== NCU10852 (Beta-hexosaminidase), Neurospora crassa ==

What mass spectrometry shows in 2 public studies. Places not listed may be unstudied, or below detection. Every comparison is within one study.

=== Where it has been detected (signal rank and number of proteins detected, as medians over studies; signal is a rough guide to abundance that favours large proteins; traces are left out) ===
- conidia	rank 550 of 3600 (1 study)
- mycelium	rank 1100 of 3600 (1 study)
- cultured cells	rank 2400 of 3600 (1 study)